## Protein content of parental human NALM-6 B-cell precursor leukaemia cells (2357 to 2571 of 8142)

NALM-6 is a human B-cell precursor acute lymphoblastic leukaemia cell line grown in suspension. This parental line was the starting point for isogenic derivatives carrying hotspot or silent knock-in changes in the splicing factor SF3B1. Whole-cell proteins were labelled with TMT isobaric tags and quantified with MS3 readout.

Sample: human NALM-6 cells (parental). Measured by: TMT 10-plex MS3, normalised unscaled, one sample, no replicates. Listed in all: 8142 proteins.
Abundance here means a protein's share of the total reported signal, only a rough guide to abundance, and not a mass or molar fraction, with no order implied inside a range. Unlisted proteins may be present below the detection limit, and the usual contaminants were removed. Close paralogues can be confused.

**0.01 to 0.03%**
gene,description
AASDHPPT,L-aminoadipate-semialdehyde dehydrogenase-phosphopantetheinyl transferase
ACYP1,Acylphosphatase-1
AKAP13,A-kinase anchor protein 13
AL139011.2,
ALDH16A1,Aldehyde dehydrogenase family 16 member A1
ANKRD13A,Ankyrin repeat domain-containing protein 13A
ANKRD28,Serine/threonine-protein phosphatase 6 regulatory ankyrin repeat subunit A
ANKS1A,Ankyrin repeat and SAM domain-containing protein 1A
ARAP1,"Arf-GAP with Rho-GAP domain, ANK repeat and PH domain-containing protein 1"
ARF5,ADP-ribosylation factor 5
ARF6,ADP-ribosylation factor 6
ARHGAP15,Rho GTPase-activating protein 15
ARHGAP18,Rho GTPase-activating protein 18
ARIH2,E3 ubiquitin-protein ligase ARIH2
ASAH1,Acid ceramidase
ASAP1,"Arf-GAP with SH3 domain, ANK repeat and PH domain-containing protein 1"
ASNA1,"arsA arsenite transporter, ATP-binding, homolog 1 (bacterial)"
ATAD5,ATPase family AAA domain-containing protein 5
ATG3,Ubiquitin-like-conjugating enzyme ATG3
ATP11C,Phospholipid-transporting ATPase IG
ATP1B3,Sodium/potassium-transporting ATPase subunit beta-3
ATP6V0D1,V-type proton ATPase subunit d 1
ATP8A1,Phospholipid-transporting ATPase IA
AURKB,Aurora kinase B
BACH2,Transcription regulator protein BACH2
BBX,HMG box transcription factor BBX
BCKDHB,"2-oxoisovalerate dehydrogenase subunit beta, mitochondrial"
BDH1,"D-beta-hydroxybutyrate dehydrogenase, mitochondrial"
BRAT1,Integrator complex assembly factor BRAT1
BRD3,Bromodomain-containing protein 3
BUD31,Protein BUD31 homolog
C11orf58,chromosome 11 open reading frame 58
C19orf53,Leydig cell tumor 10 kDa protein homolog
CACTIN,Splicing factor Cactin
CASP3,Caspase-3
CBX4,E3 SUMO-protein ligase CBX4
CCDC25,Coiled-coil domain-containing protein 25
CCNB1,G2/mitotic-specific cyclin-B1
CD3EAP,CD3e molecule associated protein
CDCA8,Borealin
CELF2,CUGBP Elav-like family member 2
CENPH,Centromere protein H
CEP152,Centrosomal protein of 152 kDa
CFDP1,Craniofacial development protein 1
CHD9,Chromodomain-helicase-DNA-binding protein 9
CHEK2,Serine/threonine-protein kinase Chk2
CHMP2A,Charged multivesicular body protein 2a
CHMP7,Charged multivesicular body protein 7
CLPTM1L,Lipid scramblase CLPTM1L
COG2,Conserved oligomeric Golgi complex subunit 2
COG6,Conserved oligomeric Golgi complex subunit 6
COPS6,COP9 signalosome complex subunit 6
COPZ1,Coatomer subunit zeta-1
CSTF1,Cleavage stimulation factor subunit 1
DBT,"Lipoamide acyltransferase component of branched-chain alpha-keto acid dehydrogenase complex, mitochondrial"
DCPS,m7GpppX diphosphatase
DDI2,Protein DDI1 homolog 2
DGLUCY,"D-glutamate cyclase, mitochondrial"
DHPS,Deoxyhypusine synthase
DIS3L2,DIS3-like exonuclease 2
DMAP1,DNA methyltransferase 1-associated protein 1
DMXL2,DmX-like protein 2
DNAJA3,"DnaJ homolog subfamily A member 3, mitochondrial"
DPM1,Dolichol-phosphate mannosyltransferase subunit 1
DSN1,Kinetochore-associated protein DSN1 homolog
DUS3L,tRNA-dihydrouridine(47) synthase [NAD(P)(+)]-like
EFR3A,Protein EFR3 homolog A
EIF1,Eukaryotic translation initiation factor 1
ELF1,ETS-related transcription factor Elf-1
ELOC,Elongin-C
ELP2,Elongator complex protein 2
ENAH,Protein enabled homolog
ENSA,Alpha-endosulfine
EPPK1,Epiplakin
ERCC5,DNA excision repair protein ERCC-5
FAM208B,family with sequence similarity 208 member B
FNDC3A,Fibronectin type-III domain-containing protein 3A
FP565260.2,
GAR1,H/ACA ribonucleoprotein complex subunit 1
GCDH,"Glutaryl-CoA dehydrogenase, mitochondrial"
GID8,Glucose-induced degradation protein 8 homolog
GINS3,DNA replication complex GINS protein PSF3
GMPR2,GMP reductase 2
GNL3L,Guanine nucleotide-binding protein-like 3-like protein
GOLPH3,Golgi phosphoprotein 3
GRHPR,Glyoxylate reductase/hydroxypyruvate reductase
GSK3B,Glycogen synthase kinase-3 beta
GUSB,Beta-glucuronidase
GYG1,Glycogenin-1
HERC4,Probable E3 ubiquitin-protein ligase HERC4
HMCES,Abasic site processing protein HMCES
IBTK,Inhibitor of Bruton tyrosine kinase
IFIT1,Antiviral innate immune response effector IFIT1
IGLL1,Immunoglobulin lambda-like polypeptide 1
IL16,Pro-interleukin-16
ILVBL,2-hydroxyacyl-CoA lyase 2
IMPDH1,Inosine-5'-monophosphate dehydrogenase 1
INSR,Insulin receptor
INTS2,Integrator complex subunit 2
INTS7,Integrator complex subunit 7
IRF2BP2,Interferon regulatory factor 2-binding protein 2
ITGA5,Integrin alpha-5
ITPA,Inosine triphosphate pyrophosphatase
JPT1,Jupiter microtubule associated homolog 1
KCNAB2,Voltage-gated potassium channel subunit beta-2
KMT2B,Histone-lysine N-methyltransferase 2B
L2HGDH,"L-2-hydroxyglutarate dehydrogenase, mitochondrial"
LPCAT3,Lysophospholipid acyltransferase 5
LRRC57,Leucine-rich repeat-containing protein 57
LRWD1,Leucine-rich repeat and WD repeat-containing protein 1
LSM14A,Protein LSM14 homolog A
LSM2,U6 snRNA-associated Sm-like protein LSm2
LSM4,U6 snRNA-associated Sm-like protein LSm4
LZIC,Protein LZIC
MAD2L1,Mitotic spindle assembly checkpoint protein MAD2A
MCCC1,"Methylcrotonoyl-CoA carboxylase subunit alpha, mitochondrial"
MECP2,Methyl-CpG-binding protein 2
MED24,Mediator of RNA polymerase II transcription subunit 24
METTL13,eEF1A lysine and N-terminal methyltransferase
MICU1,"Calcium uptake protein 1, mitochondrial"
MIS18BP1,Mis18-binding protein 1
MOB1B,MOB kinase activator 1B
MORC2,ATPase MORC2
MPST,3-mercaptopyruvate sulfurtransferase
MRI1,Methylthioribose-1-phosphate isomerase
MZB1,Marginal zone B- and B1-cell-specific protein
NAA16,"N-alpha-acetyltransferase 16, NatA auxiliary subunit"
NCAPH2,Condensin-2 complex subunit H2
NCBP3,Nuclear cap-binding protein subunit 3
NDC1,Nucleoporin NDC1
NLE1,Notchless protein homolog 1
NOM1,Nucleolar MIF4G domain-containing protein 1
NSMAF,Protein FAN
NUDT11,Diphosphoinositol polyphosphate phosphohydrolase 3-beta
NUP37,Nucleoporin Nup37
OSGEP,tRNA N6-adenosine threonylcarbamoyltransferase
OTULIN,Ubiquitin thioesterase otulin
PCCB,"Propionyl-CoA carboxylase beta chain, mitochondrial"
PCID2,PCI domain-containing protein 2
PDCD10,Programmed cell death protein 10
PFDN1,Prefoldin subunit 1
PGP,Glycerol-3-phosphate phosphatase
PIK3C2A,Phosphatidylinositol 4-phosphate 3-kinase C2 domain-containing subunit alpha
PKLR,Pyruvate kinase PKLR
PLPBP,Pyridoxal phosphate homeostasis protein
POLB,DNA polymerase beta
POLG,DNA polymerase subunit gamma-1
POLR2D,DNA-directed RNA polymerase II subunit RPB4
POLR3C,DNA-directed RNA polymerase III subunit RPC3
POLR3E,DNA-directed RNA polymerase III subunit RPC5
PPHLN1,Periphilin-1
PPIL3,Peptidyl-prolyl cis-trans isomerase-like 3
PRKAA1,5'-AMP-activated protein kinase catalytic subunit alpha-1
PRKAR2A,cAMP-dependent protein kinase type II-alpha regulatory subunit
PRMT3,Protein arginine N-methyltransferase 3
PRPF39,Pre-mRNA-processing factor 39
PRPSAP1,Phosphoribosyl pyrophosphate synthase-associated protein 1
PTER,N-acetyltaurine hydrolase
RAB5A,Ras-related protein Rab-5A
RAD18,E3 ubiquitin-protein ligase RAD18
RAI1,Retinoic acid-induced protein 1
RBM5,RNA-binding protein 5
RIOK1,Serine/threonine-protein kinase RIO1
RNF219,ring finger protein 219
RNGTT,mRNA-capping enzyme
RSRC2,Arginine/serine-rich coiled-coil protein 2
SARS2,"Serine--tRNA ligase, mitochondrial"
SCAF1,"Splicing factor, arginine/serine-rich 19"
SCAMP1,Secretory carrier-associated membrane protein 1
SETD1A,Histone-lysine N-methyltransferase SETD1A
SIPA1,Signal-induced proliferation-associated protein 1
SLC25A22,Mitochondrial glutamate carrier 1
SMG6,Telomerase-binding protein EST1A
SMG7,Nonsense-mediated mRNA decay factor SMG7
SMN2,"survival of motor neuron 2, centromeric"
SNAP29,Synaptosomal-associated protein 29
SNRPD1,Small nuclear ribonucleoprotein Sm D1
SP1,Transcription factor Sp1
SRSF11,Serine/arginine-rich splicing factor 11
STAMBP,STAM-binding protein
STAT2,Signal transducer and activator of transcription 2
TAF2,Transcription initiation factor TFIID subunit 2
TBC1D23,TBC1 domain family member 23
TECR,Very-long-chain enoyl-CoA reductase
TKFC,Triokinase/FMN cyclase
TM9SF2,Transmembrane 9 superfamily member 2
TM9SF4,Transmembrane 9 superfamily member 4
TPMT,Thiopurine S-methyltransferase
TRAPPC3,Trafficking protein particle complex subunit 3
TRIP13,Pachytene checkpoint protein 2 homolog
TTC5,Tetratricopeptide repeat protein 5
TXLNG,Gamma-taxilin
UBE2J1,Ubiquitin-conjugating enzyme E2 J1
UBFD1,Ubiquitin domain-containing protein UBFD1
UBQLN1,Ubiquilin-1
UBXN4,UBX domain-containing protein 4
UNC13B,Protein unc-13 homolog B
UROD,Uroporphyrinogen decarboxylase
USP19,Ubiquitin carboxyl-terminal hydrolase 19
VPS13D,Intermembrane lipid transfer protein VPS13D
VPS16,Vacuolar protein sorting-associated protein 16 homolog
VPS33A,Vacuolar protein sorting-associated protein 33A
VPS45,Vacuolar protein sorting-associated protein 45
VPS53,Vacuolar protein sorting-associated protein 53 homolog
VPS8,Vacuolar protein sorting-associated protein 8 homolog
WBP4,WW domain-binding protein 4
WDFY4,WD repeat- and FYVE domain-containing protein 4
WDR11,WD repeat-containing protein 11
WDR41,WD repeat-containing protein 41
WDR76,WD repeat-containing protein 76
YKT6,Synaptobrevin homolog YKT6
ZC3H7A,Zinc finger CCCH domain-containing protein 7A
ZNF292,Zinc finger protein 292
ZNF800,Zinc finger protein 800
ZPR1,Zinc finger protein ZPR1